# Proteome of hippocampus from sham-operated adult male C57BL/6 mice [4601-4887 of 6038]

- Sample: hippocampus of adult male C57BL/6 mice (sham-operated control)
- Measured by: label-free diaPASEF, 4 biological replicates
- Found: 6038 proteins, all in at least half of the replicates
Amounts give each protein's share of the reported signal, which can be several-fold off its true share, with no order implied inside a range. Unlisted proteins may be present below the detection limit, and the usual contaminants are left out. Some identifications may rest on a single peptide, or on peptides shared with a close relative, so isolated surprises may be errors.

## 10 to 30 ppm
- Aatk
- Abca2
- Abcg1
- Adarb1
- Adpgk
- Aftph
- Agbl4
- Ahsa2
- Akap8l
- Akt2
- Als2
- Amacr
- Amdhd2
- Amt
- Anapc2
- Anks1a
- Ano10
- Apc
- Arap2
- Arhgef1
- Arhgef25
- Arih2
- Armcx2
- Atp5if1
- Atp8a2
- Atrx
- Atxn7l3b
- B4gat1
- Bag4
- Baz1b
- Bbs1
- Bcl11a
- Becn1
- Bmpr2
- Bnip3
- Borcs6
- Brcc3
- Brd3
- Capn7
- Casp3
- Castor2
- Ccdc85a
- Ccdc97
- Cdk5rap3
- Cdkn2aip
- Cetn2
- Chchd2
- Cldn1
- Clec2l
- Clic6
- Clpx
- Cmtm6
- Cnot7
- Cnot9
- Cnpy4
- Commd6
- Commd9
- Cox15
- Cox20
- Cptp
- Ctif
- Cxadr
- Cyb5r4
- Cybc1
- Cyp7b1
- Decr2
- Dglucy
- Disp2
- Dkc1
- Dnajb5
- Dock1
- Dph7
- Dym
- Ears2
- Edil3
- Eef1akmt2
- Elmod2
- Elovl5
- Elp6
- Eml6
- Engase
- Enpp2
- Ephb3
- Ephx4
- Erap1
- Erbin
- Ergic3
- Erlec1
- Etnk1
- Exosc4
- Fam234a
- Fbxl17
- Fbxl4
- Fbxw11
- Fhip1b
- Fhip2a
- Fkbp15
- Fn1
- Frmd4a
- Frmd8
- Fut8
- Gal3st3
- Gatb
- Gc
- Gigyf1
- Grid1
- Grid2
- Grsf1
- Gstm2
- H2-D1
- Hapln3
- Hdac4
- Hdhd5
- Hemk2
- Ints11
- Isca2
- Isoc2a
- Itga1
- Jmy
- Kcna3
- Kcnq3
- Keap1
- Krtcap2
- Lactb2
- Lama2
- Ldb1
- Lgmn
- Lmf2
- Lpgat1
- Lrrfip2
- Lrrtm3
- Magi3
- Mars2
- Mast3
- Mast4
- Mb21d2
- Mcrip1
- Mef2c
- Memo1
- Mettl13
- Mfap1a/Mfap1b
- Mfn1
- Mgrn1
- Mib1
- Miga1
- Minpp1
- Mkrn2
- Morf4l1
- Mrpl11
- Mrpl15
- Mrpl27
- Mrpl38
- Mrpl49
- Mrps17
- Mrps18c
- Mtif2
- Mvb12b
- Mzt2
- Naa20
- Ndfip1
- Nek9
- Nol9
- Nrip2
- Nsg1
- Nt5c1a
- Ntsr2
- Nucb2
- Nudt13
- Nup160
- Nup35
- Nup54
- Nup58
- Nyap1
- Osbpl2
- Ostc
- Ostf1
- Parg
- Parva
- Pcdha4/Pcdha7
- Pcdhb14
- Pcsk2
- Pde12
- Pde7a
- Pds5b
- Peak1
- Pf4
- Pik3ca
- Pisd
- Pld2
- Pnpla6
- Polr1c
- Ppox
- Ppp1r16a
- Ppp4r2
- Prkci
- Prpf38a
- Prr3
- Prrc1
- Ptn
- Ptpn3
- Pum2
- Q9CRC3 – UPF0235 protein C15orf40 homolog
- Q9CYI0 – Protein Njmu-R1
- Rab28
- Rabepk
- Ranbp10
- Rars2
- Rb1cc1
- Rcbtb1
- Rell2
- Rgma
- Rhof
- Rmnd5a
- Rnf20
- Rnf40
- Robo1
- Rps6ka1
- Rps6kb1
- Samhd1
- Sar1a
- Sardh
- Sash1
- Scyl1
- Sdsl
- Sema4b
- Sh2d5
- Slc25a40
- Slc29a1
- Slc35f6
- Slc38a1
- Slc7a1
- Slit2
- Slitrk5
- Smad3
- Smarcd1
- Smpdl3b
- Snx18
- Snx9
- Sorcs3
- Spast
- Speg
- Spg21
- Spock1
- Spock2
- Stard10
- Stmn4
- Sts
- Sybu
- Sympk
- Syngr2
- Tbc1d22a
- Tbc1d23
- Tenm1
- Tgfbrap1
- Tgoln1
- Thoc2
- Thoc3
- Tmeff1
- Tmem132a
- Tmem14c
- Tmem186
- Tmem94
- Tnfrsf21
- Tomm5
- Tor1a
- Tpmt
- Trir
- Ttc27
- Tubgcp6
- Ubap1
- Ubr2
- Ufl1
- Uprt
- Usf1
- Usp12
- Vwa1
- Wbp11
- Wdr11
- Wwox
- Xpr1
- Yeats4
- Yipf6
- Ythdc2
- Zbtb18
- Zc3h15
- Znf638
- Zswim8